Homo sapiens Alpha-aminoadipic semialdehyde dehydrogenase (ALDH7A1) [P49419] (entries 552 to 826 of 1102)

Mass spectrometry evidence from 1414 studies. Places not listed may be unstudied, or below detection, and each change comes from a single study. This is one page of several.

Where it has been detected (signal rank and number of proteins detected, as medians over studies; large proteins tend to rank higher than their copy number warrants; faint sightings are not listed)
- mesenchymal stem cells | no. 920 of 4800 (4 studies, 460 to 1000)
- A1847 cells | no. 880 of 4400 (1 study)
- thyroid | no. 580 of 1900 (3 studies, 550 to 600)
- lung | no. 770 of 3400 (9 studies, middle half 500 to 960)
- HGEK-16 gingival keratinocytes (Homo sapiens with Aggregatibacter actinomycetemcomitans) | no. 770 of 3300 (1 study)
- middle temporal gyrus | no. 760 of 3200 (1 study)
- SK-N-SH cells (Homo sapiens with Japanese encephalitis virus) | no. 760 of 3200 (1 study)
- SK-MEL-147 cells | no. 1200 of 8000 (1 study)
- HUVEC | no. 1100 of 6300 (6 studies, 650 to 1400)
- femoral artery | no. 810 of 3600 (1 study)
- ACHN cells | no. 790 of 3400 (1 study)
- visceral adipose tissue | no. 640 of 2300 (3 studies, 380 to 810)
- colon submucosa/wall | no. 740 of 3000 (1 study)
- CHLA-266 cells | no. 710 of 2700 (1 study)
- brain microvascular endothelial cells | no. 950 of 4900 (5 studies, 870 to 1300)
- SK-BR-3 cells | no. 1000 of 5600 (3 studies, 240 to 2600)
- Hs68 cells | no. 470 of 1200 (1 study)
- subcutaneous adipose tissue | no. 770 of 3100 (4 studies, 350 to 1200)
- A549 cells (Homo sapiens with Human adenovirus C serotype 5) | no. 1000 of 5600 (1 study)
- epiretinal membrane | no. 470 of 1200 (1 study)
- Huh7 xenograft tumor (Homo sapiens with Mus musculus) | no. 920 of 4400 (1 study)
- intracellular in epithelial cells (Pseudomonas aeruginosa with Homo sapiens) | no. 900 of 4200 (1 study)
- SNU-423 cells | no. 1100 of 6600 (1 study)
- skeletal muscle organoids | no. 420 of 920 (1 study)
- pancreatic ductal adenocarcinoma xenograft (Homo sapiens with Mus musculus) | no. 740 of 2800 (1 study)
- DLD-1 cells | no. 860 of 3800 (9 studies, middle half 710 to 1100)
- NCI-H23 cells | no. 1000 of 5400 (2 studies, 940 to 1100)
- EGI-1 cells | no. 1100 of 5800 (1 study)
- KURAMOCHI cells | no. 1000 of 5100 (1 study)
- MO3.13 cells | no. 630 of 2000 (3 studies, 360 to 670)
- HUVEC-CS cells | no. 1100 of 5900 (1 study)
- HT-29 cells | no. 1200 of 7100 (6 studies, 560 to 2200)
- 22Rv1 cells | no. 1000 of 5100 (9 studies, middle half 510 to 2400)
- H4 cells | no. 1000 of 5100 (1 study)
- SK-N-SH cells (Homo sapiens with West Nile virus) | no. 820 of 3200 (1 study)
- coronary artery smooth muscle cells | no. 870 of 3600 (2 studies, 700 to 1000)
- SUM159PT cells | no. 1100 of 5600 (5 studies, 430 to 3200)
- skin dermal-epidermal junction | no. 440 of 920 (1 study)
- bile duct | no. 990 of 4600 (1 study)
- PL45 cells | no. 720 of 2500 (1 study)
- C-33 A cells | no. 540 of 1400 (1 study)
- WaGa cells (Homo sapiens with Merkel cell polyomavirus) | no. 950 of 4200 (1 study)
- RPE1 cells | no. 810 of 3000 (5 studies, 300 to 1400)
- uterosacral ligament | no. 440 of 870 (1 study)
- ileum | no. 880 of 3500 (1 study)
- alveolar type 2 epithelial cells | no. 760 of 2600 (1 study)
- H1792 cells | no. 800 of 2900 (1 study)
- myoblasts (Homo sapiens with Zika virus) | no. 860 of 3300 (1 study)
- endometrial stromal cells | no. 540 of 1300 (1 study)
- ES-2 cells | no. 1000 of 4800 (1 study)
- HFF-1 cells (Homo sapiens with Monkeypox virus) | no. 840 of 3000 (1 study)
- trophectoderm stem cells | no. 840 of 3000 (1 study)
- cultured adipocytes | no. 1200 of 6000 (1 study)
- OV81.2 cells | no. 1300 of 7200 (1 study)
- HMEC-1 cells | no. 890 of 3300 (1 study)
- ascending colon | no. 750 of 2300 (1 study)
- OMM2.3 cells | no. 900 of 3300 (1 study)
- gingiva | no. 600 of 1400 (1 study)
- MKN45 cells | no. 780 of 2400 (1 study)
- HFE cells | no. 650 of 1700 (1 study)
- lateral ganglionic eminence | no. 440 of 770 (1 study)
- PeTa cells | no. 970 of 3700 (1 study)
- lung microvascular endothelial cells | no. 1100 of 4600 (1 study)
- cortical neurons | no. 750 of 2200 (1 study)
- Caki-1 cells | no. 760 of 2200 (3 studies, 450 to 1400)
- umbilical vein endothelial cells | no. 1200 of 5400 (5 studies, 510 to 1500)
- sputum | no. 730 of 2000 (1 study)
- decidua | no. 710 of 1900 (1 study)
- SUIT-2 cells | no. 780 of 2300 (2 studies, 750 to 820)
- LNCaP AI cells | no. 1300 of 6700 (1 study)
- NCI-H1650 cells | no. 950 of 3300 (1 study)
- Capan-2 cells | no. 800 of 2400 (3 studies, 540 to 840)
- metastatic tumor | no. 750 of 2100 (1 study)
- IMR-90 cells | no. 1400 of 7500 (1 study)
- UM-UC-3 cells | no. 1100 of 4100 (2 studies, 900 to 1200)
- medial ganglionic eminence | no. 460 of 760 (1 study)
- tonsil | no. 1000 of 3600 (2 studies, 670 to 1400)
- RCC4 cells | no. 1300 of 6300 (1 study)
- pancreatic stroma | no. 760 of 2000 (1 study)
- MKN cells | no. 800 of 2200 (1 study)
- Panc-1 cells | no. 1300 of 6200 (6 studies, 990 to 2100)
- esophageal epithelium | no. 860 of 2500 (1 study)
- BLM cells | no. 1500 of 7700 (1 study)
- soleus muscle | no. 1200 of 4700 (2 studies, 540 to 1800)
- tumor interstitial fluid | no. 650 of 1400 (2 studies, 240 to 1100)
- LOUCY cells | no. 1100 of 3600 (1 study)
- SEM cells | no. 1600 of 8100 (1 study)
- iPSC-derived cardioids | no. 1200 of 4600 (1 study)
- exocrine pancreas parenchyma | no. 870 of 2500 (1 study)
- carotid atherosclerotic plaque | no. 960 of 3000 (2 studies, 340 to 1600)
- CHP-212 cells | no. 770 of 1900 (1 study)
- differentiated SH-SY5Y cells | no. 640 of 1300 (1 study)
- SNU-475 cells | no. 560 of 1000 (1 study)
- rectal cancer | no. 1100 of 4000 (1 study)
- temporal cortex | no. 1200 of 4800 (2 studies, 1100 to 1300)
- ABC-1 cells | no. 1000 of 3300 (1 study)
- arterial media | no. 460 of 670 (1 study)
- cardiac fibroblasts | no. 1000 of 3200 (2 studies, 980 to 1000)
- Caki-2 cells | no. 1000 of 3300 (1 study)
- ECRF24 cells | no. 1000 of 3300 (1 study)
- inner limiting membrane | no. 470 of 670 (1 study)
- K029A cells | no. 1500 of 6600 (1 study)
- gastric tumor stroma | no. 730 of 1500 (1 study)
- pancreatic tumor epithelium | no. 1000 of 3200 (1 study)
- adipose-derived stem cells | no. 1000 of 3100 (1 study)
- gastric tumor tissue | no. 720 of 1500 (1 study)
- melanoma tumor | no. 970 of 2700 (1 study)
- cholangiocytes | no. 1600 of 7500 (1 study)
- bile | no. 850 of 2000 (2 studies, 680 to 1000)
- cerebellar white matter | no. 560 of 890 (1 study)
- OMM2.5 cells | no. 1100 of 3400 (1 study)
- SaOS-2 cells | no. 1600 of 7000 (1 study)
- lens | no. 570 of 880 (2 studies, 470 to 660)
- proximal colon | no. 760 of 1600 (1 study)
- OE19 cells | no. 1100 of 3200 (1 study)
- blood | no. 600 of 950 (1 study)
- thymus | no. 1100 of 3100 (1 study)
- KM12 cells | no. 1400 of 5500 (2 studies, 310 to 2600)
- BT-20 cells | no. 1200 of 4000 (1 study)
- cytotrophoblast progenitor cells | no. 1100 of 2900 (1 study)
- skull bone marrow | no. 1300 of 4300 (1 study)
- skeletal muscle | no. 920 of 2200 (15 studies, middle half 720 to 1000)
- AML cells | no. 1600 of 6300 (2 studies, 1200 to 2000)
- 3D bone model | no. 1200 of 3300 (1 study)
- MDA-MB-435 cells | no. 900 of 2000 (1 study)
- lung alveoli | no. 820 of 1700 (1 study)
- HPAF-II cells | no. 1000 of 2700 (3 studies, 770 to 1300)
- T24 cells | no. 1100 of 3000 (3 studies, 860 to 1400)
- terminal ileum | no. 790 of 1500 (1 study)
- Huh7 cells (Homo sapiens with Dengue virus) | no. 860 of 1800 (1 study)
- H1688 cells | no. 950 of 2200 (1 study)
- iPSC-derived skeletal muscle cells | no. 700 of 1200 (1 study)
- 143B cells | no. 1400 of 4500 (1 study)
- epidermis of skin equivalent | no. 1200 of 3700 (1 study)
- 786-O cells | no. 830 of 1600 (1 study)
- SQ20B cells | no. 1200 of 3200 (1 study)
- urine | no. 960 of 2100 (4 studies, 660 to 1100)
- mammary gland | no. 650 of 950 (1 study)
- SCC-25 cells | no. 1200 of 3300 (1 study)
- skeletal muscle fibers | no. 950 of 2000 (6 studies, 780 to 1600)
- distal colon | no. 840 of 1600 (1 study)
- A549-ACE2 cells (Homo sapiens with Severe acute respiratory syndrome-related coronavirus) | no. 1600 of 5700 (1 study)
- blood platelets | no. 1400 of 4100 (1 study)
- lung airway cells | no. 830 of 1500 (1 study)
- 3D intestinal model | no. 710 of 1100 (1 study)
- amnion | no. 1000 of 2100 (1 study)
- BPH1 cells | no. 860 of 1600 (1 study)
- skull | no. 1400 of 4200 (2 studies, 1300 to 1500)
- WM-266-4 cells | no. 1100 of 2500 (1 study)
- Huh7 cells (Homo sapiens with Poliovirus) | no. 920 of 1800 (1 study)
- PEER cells | no. 1300 of 3400 (1 study)
- HFE145 cells | no. 1100 of 2400 (1 study)
- peripheral blood leukocytes | no. 1400 of 4100 (1 study)
- mature scar | no. 830 of 1400 (1 study)
- pheochromocytoma cells | no. 1300 of 3600 (1 study)
- mobilized peripheral blood CD34+ cells | no. 2000 of 8300 (1 study)
- A375R cells | no. 1700 of 5600 (1 study)
- 3D intestinal model (Homo sapiens with Entamoeba histolytica) | no. 790 of 1200 (1 study)
- gingival crevicular fluid (Homo sapiens with microbial community) | no. 1100 of 2500 (1 study)
- U-87 MG cells | no. 1300 of 3000 (3 studies, 910 to 1800)
- CD34+ bone marrow cells | no. 1500 of 4100 (1 study)
- CD34+ hematopoietic stem/progenitor cells | no. 2000 of 7000 (1 study)
- bronchoalveolar lavage fluid | no. 1600 of 4600 (1 study)
- epithelial cells | no. 1300 of 2900 (1 study)
- HSC-6 cells | no. 1400 of 3200 (1 study)
- macrophages | no. 1500 of 3600 (2 studies, 720 to 2200)
- aqueous humor | no. 940 of 1500 (2 studies, 540 to 1400)
- sonicate fluid | no. 1300 of 2700 (1 study)
- lymph node | no. 1100 of 2000 (1 study)
- gastric tumor tissue immune cells | no. 1000 of 1600 (1 study)
- vertebra | no. 1900 of 5700 (1 study)
- HCT-15 cells | no. 1900 of 5900 (2 studies, 1500 to 2300)
- thrombus | no. 1200 of 2300 (1 study)
- WI-38 cells | no. 1300 of 2500 (1 study)
- Huh7 cells (Homo sapiens with Zika virus) | no. 1100 of 1800 (1 study)
- LN-18 cells | no. 1200 of 2300 (1 study)
- H460 cells | no. 1400 of 3000 (1 study)
- MRC-5 cells | no. 1500 of 3500 (1 study)
- low-grade serous ovarian cancer cells | no. 1500 of 3400 (1 study)
- pancreatic tumor stroma | no. 1200 of 1900 (1 study)
- H1975 cells | no. 1500 of 3000 (1 study)
- TIG-3 cells | no. 2200 of 6700 (1 study)
- mural thrombus | no. 1100 of 1700 (1 study)
- MD55A3 cells | no. 2400 of 7700 (1 study)
- premotor cortex | no. 1700 of 3700 (1 study)
- PC-3 and PC-3M cells | no. 1400 of 2600 (1 study)
- OE33 cells | no. 1900 of 4600 (2 studies, 1600 to 2300)
- pelvis | no. 2100 of 5400 (1 study)
- MOLT-4 cells | no. 2200 of 5600 (2 studies, 1900 to 2400)
- JSQ-3 cells | no. 1700 of 3300 (1 study)
- Burkitt lymphoma tumor | no. 2100 of 4900 (1 study)
- SCC61 cells | no. 1700 of 3300 (1 study)
- MEG-01 cells | no. 2600 of 7300 (2 studies, 2000 to 3300)
- spleen | no. 1700 of 3200 (1 study)
- H1944 cells | no. 1600 of 2700 (1 study)
- bone marrow plasma cells | no. 2200 of 4900 (2 studies, 2000 to 2400)
- vertebra bone marrow | no. 2300 of 5400 (1 study)
- pelvis bone marrow | no. 2400 of 5500 (1 study)
- RD cells (Homo sapiens with Enterovirus A71) | no. 1700 of 2600 (1 study)
- monocyte-derived macrophages | no. 2500 of 5800 (3 studies, 2200 to 3200)
- HEK293T cells (Homo sapiens with Severe acute respiratory syndrome coronavirus 2) | no. 2400 of 5200 (1 study)
- BxPC-3 cells | no. 2000 of 3300 (3 studies, 980 to 2000)
- AML blasts | no. 2600 of 5800 (2 studies, 2400 to 2900)
- leukemic stem/progenitor cells | no. 3100 of 7800 (1 study)
- NCI-H660 cells | no. 3500 of 9500 (1 study)
- monocytes | no. 1900 of 2800 (1 study)
- platelets | no. 2200 of 3300 (2 studies, 2000 to 2400)
- acute myeloid leukemia cells | no. 2600 of 4300 (1 study)
- peripheral blood leukemia cells | no. 3100 of 5700 (2 studies, 2400 to 3700)
- CD4+ CAR-T cells | no. 3000 of 5100 (1 study)
- B cells | no. 3000 of 4900 (2 studies, 1700 to 4300)
- SET-2 cells | no. 3300 of 5900 (1 study)
- CD4+ T cells | no. 4000 of 7700 (1 study)
- peripheral blood mononuclear cells | no. 3700 of 5900 (3 studies, 2300 to 3900)

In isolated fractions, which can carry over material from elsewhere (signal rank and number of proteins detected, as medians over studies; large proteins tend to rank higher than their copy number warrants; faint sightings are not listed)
- Brodmann area 39 cortex, sarkosyl-insoluble fraction | no. 19 of 1200 (1 study)
- U2OS cells, mitochondrial membranes | no. 110 of 3600 (1 study)
- liver, low-speed pellet | no. 120 of 3600 (1 study)
- white matter, extracellular vesicles | no. 120 of 3500 (1 study)
- C-33 A cells, cytoplasm | no. 98 of 2300 (1 study)
- U2OS cells, mitochondria-enriched membranes | no. 130 of 3900 (1 study)
- induced pluripotent stem cells, mitochondria-enriched membranes | no. 120 of 3300 (1 study)
- kidney organoids, cellular fraction | no. 140 of 4100 (1 study)
- PC-3 cells, membranes | no. 140 of 4600 (1 study)
- spinal cord, synaptoneurosomes | no. 160 of 5500 (1 study)
- iPSC-derived cortical neurons, insoluble fraction | no. 130 of 3200 (1 study)
- MIA PaCa-2 cells, soluble fraction | no. 110 of 2000 (1 study)
- glomerulus, cellular fraction | no. 120 of 2300 (1 study)
- angular gyrus, sarkosyl-insoluble fraction | no. 230 of 7500 (1 study)
- U2OS cells, mitochondria | no. 120 of 2100 (1 study)
- fibroblasts, mitochondria | no. 140 of 2300 (1 study)
- retinal pigment epithelium, mitochondria-enriched fraction | no. 190 of 4100 (1 study)
- pancreatic cancer cell lines, cell surface | no. 180 of 3600 (1 study)
- HEK293 cells, soluble fraction | no. 200 of 4300 (1 study)
- retina, lysis buffer extract | no. 210 of 4400 (1 study)
- brain, total lysate | no. 100 of 1100 (1 study)
- Caco-2 cells, culture medium | no. 150 of 2000 (1 study)
- kidney tubulointerstitium, cellular fraction | no. 160 of 2000 (1 study)
- substantia nigra, synaptosomes | no. 120 of 1100 (1 study)
- cerebral cortex, synaptoneurosomes | no. 260 of 5400 (1 study)
- SH-SY5Y cells, mitochondria | no. 200 of 3000 (1 study)
- frontal cortex, aggregate-depleted supernatant | no. 160 of 1500 (1 study)
- HEK293 cells, mitochondria | no. 220 of 2900 (7 studies, 160 to 480)
- prefrontal cortex, large extracellular vesicles | no. 130 of 1100 (1 study)
- HCT116 cells, mitochondria | no. 140 of 1000 (1 study)
- fibroblasts, mitochondria-enriched membranes | no. 250 of 3100 (1 study)
- angular gyrus, Sarkosyl-soluble fraction | no. 290 of 4000 (1 study)
- LAPC-4 cells, extracellular vesicles | no. 350 of 5600 (1 study)
- fetal cortex cerebroids, insoluble extracellular matrix fraction | no. 240 of 2500 (1 study)
- HEK293F cells, cytoplasm | no. 360 of 5700 (1 study)
- seminal plasma, extracellular vesicles | no. 230 of 2200 (1 study)
- BEAS-2B cells, cytoplasm | no. 300 of 3800 (1 study)
- liver, mitochondria | no. 110 of 480 (1 study)
- glioblastoma cells, mitochondria-associated membranes | no. 440 of 7500 (1 study)
- HEK293T cells, mitochondria | no. 270 of 2800 (3 studies, 260 to 320)
- HEK293F cells, microsomes | no. 310 of 3500 (1 study)
- frontal cortex, high-speed pellet | no. 180 of 1100 (1 study)
- kidney organoids, extracellular matrix | no. 340 of 3500 (1 study)
- retina, RIPA buffer extract | no. 400 of 4600 (1 study)
- liver, S9 fraction | no. 170 of 850 (1 study)
- brain, extracellular vesicles | no. 300 of 2400 (2 studies, 200 to 400)
- HEK293T cells, lysosomes | no. 320 of 2700 (1 study)
- fetal cortex cerebroids, cellular CHAPS-soluble fraction | no. 320 of 2700 (1 study)
- U2OS cells, SDS-insoluble fraction | no. 190 of 1000 (1 study)
- hippocampus, lysis buffer extract | no. 410 of 4300 (1 study)
- HBEC34-KT cells, culture medium | no. 440 of 5000 (1 study)
- fibroblasts, cytosol | no. 500 of 6100 (1 study)
- MDA-MB-231 cells, culture medium | no. 350 of 3000 (1 study)
- cingulate gyrus, sarkosyl-insoluble fraction | no. 220 of 1100 (1 study)
- fibroblasts, cytosol (Homo sapiens with Murine respirovirus) | no. 510 of 5900 (1 study)
- HCT116 cells, cytoplasm | no. 370 of 3000 (2 studies, 320 to 420)
- liver, RIPA-soluble fraction | no. 330 of 2200 (1 study)
- liver, microsomes | no. 430 of 3800 (1 study)
- pancreatic cancer cell lines, nucleus | no. 380 of 2800 (1 study)
- breast adipose tissue, extracellular vesicles | no. 340 of 2300 (1 study)
- engineered vascular tissue, soluble extract | no. 670 of 8100 (1 study)